Protein content of human SCaBER bladder cancer cells extracted in urea (rows 1–207 of 5392)

SCaBER is a human bladder cancer cell line of squamous type. Here the cells were grown in complete medium and lysed directly in 8 M urea with protease and phosphatase inhibitors, the standard workflow against which a combined RNA, DNA and protein extraction was compared. The proteins were digested with trypsin and Lys-C, and the peptides were fractionated by strong anion exchange before label-free mass spectrometry.

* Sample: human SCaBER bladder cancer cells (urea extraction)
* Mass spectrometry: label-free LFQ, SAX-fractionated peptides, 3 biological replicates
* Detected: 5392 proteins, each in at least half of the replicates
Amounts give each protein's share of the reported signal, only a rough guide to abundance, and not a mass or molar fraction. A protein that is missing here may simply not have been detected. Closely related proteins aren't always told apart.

* GAPDH (Glyceraldehyde-3-phosphate dehydrogenase) [P04406] — 3.2%
* ACTG1 (Actin, cytoplasmic 2) [P63261] — 3%
* PKM (Pyruvate kinase PKM) [P14618] — 2.5%
* TUBB4B (Tubulin beta-4B chain) [P68371] — 2.3%
* EEF2 (Elongation factor 2) [P13639] — 1.5%
* ENO1 (Alpha-enolase) [P06733] — 1.4%
* CFL1 (Cofilin-1) [P23528] — 1.4%
* TUBA1B (Tubulin alpha-1B chain) [P68363] — 1.4%
* EEF1A1/EEF1A1P5 (Elongation factor 1-alpha 1) [P68104] — 1.4%
* ANXA2/ANXA2P2 (Annexin A2) [P07355] — 1.1%
* H2BC21/H2BC3/H2BC17/… (Histone H2B type 2-E) [Q16778] — 1.1%
* H2AC14/H2AC12/H2AJ/… (Histone H2A type 1-J) [Q99878] — 1%
* AHNAK (Neuroblast differentiation-associated protein AHNAK) [Q09666] — 0.79%
* LDHA (L-lactate dehydrogenase A chain) [P00338] — 0.77%
* FASN (Fatty acid synthase) [P49327] — 0.73%
* S100A11 (Protein S100-A11) [P31949] — 0.68%
* HSP90AA1 (Heat shock protein HSP 90-alpha) [P07900] — 0.67%
* HSPA8 (Heat shock cognate 71 kDa protein) [P11142] — 0.65%
* PLEC (Plectin) [Q15149] — 0.61%
* FLNA (Filamin-A) [P21333] — 0.59%
* ACTN4 (Alpha-actinin-4) [O43707] — 0.56%
* ATP5F1A (ATP synthase F(1) complex subunit alpha, mitochondrial) [P25705] — 0.51%
* GANAB (Neutral alpha-glucosidase AB) [Q14697] — 0.51%
* HNRNPA2B1 (Heterogeneous nuclear ribonucleoproteins A2/B1) [P22626] — 0.5%
* TKT (Transketolase) [P29401] — 0.49%
* GSTP1 (Glutathione S-transferase P) [P09211] — 0.46%
* HNRNPA1/HNRNPA1L2 (Heterogeneous nuclear ribonucleoprotein A1) [P09651] — 0.45%
* GPI (Glucose-6-phosphate isomerase) [P06744] — 0.44%
* RBBP7 (Histone-binding protein RBBP7) [Q16576] — 0.43%
* SLC3A2 (Amino acid transporter heavy chain SLC3A2) [P08195] — 0.42%
* RPS8 (Small ribosomal subunit protein eS8) [P62241] — 0.42%
* LANCL1 (Glutathione S-transferase LANCL1) [O43813] — 0.41%
* HNRNPK (Heterogeneous nuclear ribonucleoprotein K) [P61978] — 0.41%
* ANXA1 (Annexin A1) [P04083] — 0.39%
* TPI1 (Triosephosphate isomerase) [P60174] — 0.37%
* PPIA (Peptidyl-prolyl cis-trans isomerase A) [P62937] — 0.37%
* MTHFD1 (C-1-tetrahydrofolate synthase, cytoplasmic) [P11586] — 0.37%
* PDIA3 (Protein disulfide-isomerase A3) [P30101] — 0.36%
* SERPINH1 (Serpin H1) [P50454] — 0.36%
* RPLP2 (Large ribosomal subunit protein P2) [P05387] — 0.36%
* RPS15 (Small ribosomal subunit protein uS19) [P62841] — 0.35%
* RPLP1 (Large ribosomal subunit protein P1) [P05386] — 0.34%
* RPSA (Small ribosomal subunit protein uS2) [P08865] — 0.34%
* HSP90AB1 (Heat shock protein HSP 90-beta) [P08238] — 0.33%
* ALDOA (Fructose-bisphosphate aldolase A) [P04075] — 0.32%
* PTBP1 (Polypyrimidine tract-binding protein 1) [P26599] — 0.31%
* RPN1 (Dolichyl-diphosphooligosaccharide--protein glycosyltransferase subunit 1) [P04843] — 0.3%
* PRDX6 (Peroxiredoxin-6) [P30041] — 0.29%
* ATP5F1B (ATP synthase F(1) complex subunit beta, mitochondrial) [P06576] — 0.29%
* DYNC1H1 (Cytoplasmic dynein 1 heavy chain 1) [Q14204] — 0.29%
* NPM1 (Nucleophosmin) [P06748] — 0.29%
* CAP1 (Adenylyl cyclase-associated protein 1) [Q01518] — 0.28%
* CCT2 (T-complex protein 1 subunit beta) [P78371] — 0.28%
* HSPD1 (60 kDa heat shock protein, mitochondrial) [P10809] — 0.27%
* HSPA1B/HSPA1A (Heat shock 70 kDa protein 1B) [P0DMV9] — 0.27%
* PPA1 (Inorganic pyrophosphatase) [Q15181] — 0.26%
* DDX39A (ATP-dependent RNA helicase DDX39A) [O00148] — 0.26%
* HNRNPA3 (Heterogeneous nuclear ribonucleoprotein A3) [P51991] — 0.26%
* HINT1 (Adenosine 5'-monophosphoramidase HINT1) [P49773] — 0.25%
* HNRNPU (Heterogeneous nuclear ribonucleoprotein U) [Q00839] — 0.25%
* VDAC1 (Non-selective voltage-gated ion channel VDAC1) [P21796] — 0.24%
* RPS17 (Small ribosomal subunit protein eS17) [P08708] — 0.24%
* IQGAP1 (Ras GTPase-activating-like protein IQGAP1) [P46940] — 0.24%
* RPS7 (Small ribosomal subunit protein eS7) [P62081] — 0.24%
* BTF3 (Transcription factor BTF3) [P20290] — 0.24%
* PRDX1 (Peroxiredoxin-1) [Q06830] — 0.24%
* EIF4A1 (Eukaryotic initiation factor 4A-I) [P60842] — 0.24%
* PRKDC (DNA-dependent protein kinase catalytic subunit) [P78527] — 0.24%
* CLTC (Clathrin heavy chain 1) [Q00610] — 0.23%
* HSP90B1 (Endoplasmin) [P14625] — 0.23%
* NCL (Nucleolin) [P19338] — 0.22%
* CANX (Calnexin) [P27824] — 0.22%
* TUBB (Tubulin beta chain) [P07437] — 0.22%
* MATR3 (Matrin-3) [P43243] — 0.22%
* B2M (Beta-2-microglobulin) [P61769] — 0.22%
* FLNB (Filamin-B) [O75369] — 0.22%
* DDOST (Dolichyl-diphosphooligosaccharide--protein glycosyltransferase 48 kDa subunit) [P39656] — 0.21%
* NME2/NME1 (Nucleoside diphosphate kinase B) [P22392] — 0.21%
* MDH2 (Malate dehydrogenase, mitochondrial) [P40926] — 0.21%
* YWHAE (14-3-3 protein epsilon) [P62258] — 0.2%
* SFN (14-3-3 protein sigma) [P31947] — 0.2%
* FSCN1 (Fascin) [Q16658] — 0.2%
* EEF1G (Elongation factor 1-gamma) [P26641] — 0.2%
* MYL6 (Myosin light polypeptide 6) [P60660] — 0.2%
* CALR (Calreticulin) [P27797] — 0.19%
* MYH9 (Myosin-9) [P35579] — 0.19%
* RPL3 (Large ribosomal subunit protein uL3) [P39023] — 0.18%
* RAN (GTP-binding nuclear protein Ran) [P62826] — 0.18%
* COTL1 (Coactosin-like protein) [Q14019] — 0.18%
* SLC25A3 (Solute carrier family 25 member 3) [Q00325] — 0.18%
* H2BC14/H2BC15/H2BC9/… (Histone H2B type 1-M) [Q99879] — 0.18%
* PGD (6-phosphogluconate dehydrogenase, decarboxylating) [P52209] — 0.18%
* CCT5 (T-complex protein 1 subunit epsilon) [P48643] — 0.18%
* RPLP0/RPLP0P6 (Large ribosomal subunit protein uL10) [P05388] — 0.18%
* OAT (Ornithine aminotransferase, mitochondrial) [P04181] — 0.18%
* GDI2 (Rab GDP dissociation inhibitor beta) [P50395] — 0.17%
* PSMA5 (Proteasome subunit alpha type-5) [P28066] — 0.17%
* AARS1 (Alanine--tRNA ligase, cytoplasmic) [P49588] — 0.16%
* HNRNPL (Heterogeneous nuclear ribonucleoprotein L) [P14866] — 0.16%
* RACK1 (Small ribosomal subunit protein RACK1) [P63244] — 0.16%
* RPS3 (Small ribosomal subunit protein uS3) [P23396] — 0.16%
* LDHB (L-lactate dehydrogenase B chain) [P07195] — 0.15%
* ACLY (ATP-citrate synthase) [P53396] — 0.15%
* TCP1 (T-complex protein 1 subunit alpha) [P17987] — 0.15%
* XPO1 (Exportin-1) [O14980] — 0.15%
* CCT4 (T-complex protein 1 subunit delta) [P50991] — 0.15%
* TUBB6 (Tubulin beta-6 chain) [Q9BUF5] — 0.15%
* GMPS (GMP synthase [glutamine-hydrolyzing]) [P49915] — 0.15%
* NACA (Nascent polypeptide-associated complex subunit alpha, muscle-specific form) [E9PAV3] — 0.15%
* WDR1 (WD repeat-containing protein 1) [O75083] — 0.15%
* PCBP2 (Poly(rC)-binding protein 2) [Q15366] — 0.14%
* LMNA (Prelamin-A/C) [P02545] — 0.14%
* VCP (Transitional endoplasmic reticulum ATPase) [P55072] — 0.14%
* UBA1 (Ubiquitin-like modifier-activating enzyme 1) [P22314] — 0.14%
* HSPA5 (Endoplasmic reticulum chaperone BiP) [P11021] — 0.14%
* PFN1 (Profilin-1) [P07737] — 0.14%
* PARK7 (Parkinson disease protein 7) [Q99497] — 0.14%
* SNRNP200 (U5 small nuclear ribonucleoprotein 200 kDa helicase) [O75643] — 0.14%
* PDLIM1 (PDZ and LIM domain protein 1) [O00151] — 0.13%
* GARS1 (Glycine--tRNA ligase) [P41250] — 0.13%
* RPL12 (Large ribosomal subunit protein uL11) [P30050] — 0.13%
* JUP (Junction plakoglobin) [P14923] — 0.13%
* COPA (Coatomer subunit alpha) [P53621] — 0.13%
* EPRS1 (Bifunctional glutamate/proline--tRNA ligase) [P07814] — 0.13%
* DDX21 (Nucleolar RNA helicase 2) [Q9NR30] — 0.13%
* BANF1 (Barrier-to-autointegration factor) [O75531] — 0.13%
* GART (Trifunctional purine biosynthetic protein adenosine-3) [P22102] — 0.13%
* LGALS1 (Galectin-1) [P09382] — 0.13%
* KPNB1 (Importin subunit beta-1) [Q14974] — 0.13%
* CFAP20 (Cilia- and flagella-associated protein 20) [Q9Y6A4] — 0.13%
* TGM2 (Protein-glutamine gamma-glutamyltransferase 2) [P21980] — 0.13%
* SARS1 (Serine--tRNA ligase, cytoplasmic) [P49591] — 0.13%
* ACTN1 (Alpha-actinin-1) [P12814] — 0.13%
* KRT6A/KRT6C (Keratin, type II cytoskeletal 6A) [P02538] — 0.13%
* RPS15A (Small ribosomal subunit protein uS8) [P62244] — 0.13%
* KRT14 (Keratin, type I cytoskeletal 14) [P02533] — 0.12%
* PHB1 (Prohibitin 1) [P35232] — 0.12%
* LRPPRC (Leucine-rich PPR motif-containing protein, mitochondrial) [P42704] — 0.12%
* TFRC (Transferrin receptor protein 1) [P02786] — 0.12%
* DHX9 (ATP-dependent RNA helicase A) [Q08211] — 0.12%
* KRT18 (Keratin, type I cytoskeletal 18) [P05783] — 0.12%
* MCM4 (DNA replication licensing factor MCM4) [P33991] — 0.12%
* BBS9 (Protein PTHB1) [Q3SYG4] — 0.11%
* OLA1 (Obg-like ATPase 1) [Q9NTK5] — 0.11%
* XRCC5 (X-ray repair cross-complementing protein 5) [P13010] — 0.11%
* DSP (Desmoplakin) [P15924] — 0.11%
* PGK1 (Phosphoglycerate kinase 1) [P00558] — 0.11%
* VCL (Vinculin) [P18206] — 0.11%
* RPL17 (Large ribosomal subunit protein uL22) [P18621] — 0.11%
* ACAT2 (Acetyl-CoA acetyltransferase, cytosolic) [Q9BWD1] — 0.11%
* PA2G4 (Proliferation-associated protein 2G4) [Q9UQ80] — 0.11%
* DDX1 (ATP-dependent RNA helicase DDX1) [Q92499] — 0.11%
* FH (Fumarate hydratase, mitochondrial) [P07954] — 0.11%
* PRPF19 (Pre-mRNA-processing factor 19) [Q9UMS4] — 0.11%
* PSMD2 (26S proteasome non-ATPase regulatory subunit 2) [Q13200] — 0.11%
* G6PD (Glucose-6-phosphate 1-dehydrogenase) [P11413] — 0.11%
* PSMA7 (Proteasome subunit alpha type-7) [O14818] — 0.11%
* CAPNS1 (Calpain small subunit 1) [P04632] — 0.1%
* TAGLN2 (Transgelin-2) [P37802] — 0.1%
* XRCC6 (X-ray repair cross-complementing protein 6) [P12956] — 0.1%
* SAR1A (Small COPII coat GTPase SAR1A) [Q9NR31] — 0.1%
* TARS1 (Threonine--tRNA ligase 1, cytoplasmic) [P26639] — 0.1%
* G3BP1 (Ras GTPase-activating protein-binding protein 1) [Q13283] — 0.1%
* SND1 (Staphylococcal nuclease domain-containing protein 1) [Q7KZF4] — 0.1%
* RPL9 (Large ribosomal subunit protein uL6) [P32969] — 0.1%
* ATIC (Bifunctional purine biosynthesis protein ATIC) [P31939] — 0.1%
* RANGAP1 (Ran GTPase-activating protein 1) [P46060] — 0.098%
* CHORDC1 (Cysteine and histidine-rich domain-containing protein 1) [Q9UHD1] — 0.098%
* TUBB3 (Tubulin beta-3 chain) [Q13509] — 0.096%
* CCT8 (T-complex protein 1 subunit theta) [P50990] — 0.095%
* EZR (Ezrin) [P15311] — 0.094%
* PAICS (Bifunctional phosphoribosylaminoimidazole carboxylase/phosphoribosylaminoimidazole succinocarboxamide synthetase) [P22234] — 0.094%
* PYGL (Glycogen phosphorylase, liver form) [P06737] — 0.093%
* CCT6A (T-complex protein 1 subunit zeta) [P40227] — 0.093%
* TNC (Tenascin) [P24821] — 0.093%
* HSPA4 (Heat shock 70 kDa protein 4) [P34932] — 0.092%
* ITGB1 (Integrin beta-1) [P05556] — 0.092%
* RPS4X (Small ribosomal subunit protein eS4, X isoform) [P62701] — 0.092%
* RPL4 (Large ribosomal subunit protein uL4) [P36578] — 0.091%
* PGAM1 (Phosphoglycerate mutase 1) [P18669] — 0.091%
* RCC1 (Regulator of chromosome condensation) [P18754] — 0.09%
* TOMM40 (Mitochondrial import receptor subunit TOM40 homolog) [O96008] — 0.09%
* PABPC1 (Polyadenylate-binding protein 1) [P11940] — 0.089%
* COMT (Catechol O-methyltransferase) [P21964] — 0.089%
* RNPEP (Aminopeptidase B) [Q9H4A4] — 0.088%
* AHSA1 (Activator of 90 kDa heat shock protein ATPase homolog 1) [O95433] — 0.088%
* VDAC2 (Non-selective voltage-gated ion channel VDAC2) [P45880] — 0.088%
* CCT3 (T-complex protein 1 subunit gamma) [P49368] — 0.087%
* IPO7 (Importin-7) [O95373] — 0.087%
* HNRNPC/HNRNPCL4/HNRNPCL3/… (Heterogeneous nuclear ribonucleoproteins C1/C2) [P07910] — 0.086%
* RPL8 (Large ribosomal subunit protein uL2) [P62917] — 0.086%
* ITGB4 (Integrin beta-4) [P16144] — 0.086%
* SYNCRIP (Heterogeneous nuclear ribonucleoprotein Q) [O60506] — 0.086%
* CAVIN1 (Caveolae-associated protein 1) [Q6NZI2] — 0.085%
* HSPH1 (Heat shock protein 105 kDa) [Q92598] — 0.084%
* EIF5A/EIF5AL1 (Eukaryotic translation initiation factor 5A-1) [P63241] — 0.084%
* CTNND1 (Catenin delta-1) [O60716] — 0.084%
* RPS3A (Small ribosomal subunit protein eS1) [P61247] — 0.084%
* MYOF (Myoferlin) [Q9NZM1] — 0.083%
* HMGCS1 (Hydroxymethylglutaryl-CoA synthase, cytoplasmic) [Q01581] — 0.083%
* DDX5 (Probable ATP-dependent RNA helicase DDX5) [P17844] — 0.083%
* EEF1D (Elongation factor 1-delta) [P29692] — 0.082%
* GCN1 (Stalled ribosome sensor GCN1) [Q92616] — 0.082%
* TARDBP (TAR DNA-binding protein 43) [Q13148] — 0.082%
* PCBP1 (Poly(rC)-binding protein 1) [Q15365] — 0.082%
* CAD (Multifunctional protein CAD) [P27708] — 0.081%
* EIF3H (Eukaryotic translation initiation factor 3 subunit H) [O15372] — 0.08%

Glycolytic enzymes (GAPDH, pyruvate kinase, enolase, lactate dehydrogenase), cytoskeletal actin and tubulin, translation elongation factors and core histones lead the ranking, as expected for a proliferating cell line. Annexin A2, S100A11 and AHNAK also rank high. Values are shares of total protein intensity in the sample, not absolute amounts.